## SNW domain-containing protein 1 (Snw1), Rattus norvegicus

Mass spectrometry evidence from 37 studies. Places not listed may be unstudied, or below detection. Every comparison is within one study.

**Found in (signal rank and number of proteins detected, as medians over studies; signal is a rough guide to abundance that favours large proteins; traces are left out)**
- R28 cells | no. 600 of 4200 (1 study)
- heart primordium | no. 810 of 7200 (1 study)
- atrial cardiomyocytes | no. 680 of 4400 (1 study)
- INS-1 cells | no. 740 of 5000 (1 study)
- primitive heart tube | no. 1100 of 7100 (1 study)
- thymus | no. 1100 of 3800 (1 study)
- cardiomyocytes | no. 1700 of 4700 (2 studies, 1600 to 1800)
- bone marrow mesenchymal stromal cells | no. 2100 of 7300 (1 study)
- cerebellum molecular layer | no. 1800 of 5100 (1 study)
- neurointermediate lobe of pituitary | no. 2400 of 7400 (2 studies, 2300 to 2400)
- oligodendrocyte precursor cells | no. 1600 of 3400 (1 study)
- PC12 cells | no. 1700 of 3700 (2 studies, 1300 to 2100)
- astrocytes | no. 1800 of 3700 (1 study)
- testis | no. 2200 of 5600 (1 study)
- INS-1E cells | no. 3100 of 10000 (1 study)
- cortical neurons | no. 2100 of 4700 (1 study)
- lung | no. 2800 of 7600 (2 studies, 2600 to 3000)
- spermatids | no. 2200 of 4200 (1 study)
- ovary | no. 1600 of 2400 (1 study)
- submandibular gland | no. 2300 of 4700 (1 study)
- hippocampus | no. 3000 of 8000 (3 studies, 2600 to 4000)
- cerebellar white matter | no. 2500 of 4900 (1 study)
- spermatocytes | no. 2400 of 4300 (1 study)
- glomerulus | no. 2900 of 6200 (1 study)
- skeletal muscle | no. 2200 of 3400 (1 study)
- Sertoli cells | no. 2500 of 4400 (1 study)
- liver | no. 2500 of 4100 (3 studies, 2400 to 2700)
- NR8383 cells | no. 3200 of 6000 (1 study)
- cultured neuronal cells | no. 3300 of 6300 (1 study)
- kidney | no. 3400 of 6500 (2 studies, 3400 to 3500)
- kidney tubules | no. 3300 of 5900 (1 study)
- heart | no. 2900 of 4400 (3 studies, 1300 to 3600)
- right atrium | no. 3800 of 5700 (1 study)
- left atrium | no. 3900 of 5600 (1 study)

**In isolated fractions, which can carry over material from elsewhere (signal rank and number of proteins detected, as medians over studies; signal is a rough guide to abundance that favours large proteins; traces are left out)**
- forebrain, nucleus | no. 250 of 850 (1 study)
- INS-1E cells, nucleus | no. 1900 of 9300 (1 study)

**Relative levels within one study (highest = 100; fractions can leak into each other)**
- testis 100, skeletal muscle 86, lung 72, kidney 48
- fractions of INS-1E cells: nucleus 100, whole 42, membranes 30, cytoplasm 20

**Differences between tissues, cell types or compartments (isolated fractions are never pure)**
- cytoplasm vs total lysate — Rattus norvegicus INS-1E cells — 2.6× lower (n=3)
- membrane fraction vs total lysate — Rattus norvegicus INS-1E cells — 1.6× lower (n=3)
- nucleus vs total lysate — Rattus norvegicus INS-1E cells — 2.1× higher (n=3)
- leg muscle vs kidney — Rattus norvegicus — 1.8× higher (n=4)
- testis vs kidney — Rattus norvegicus — 2.2× higher (n=4)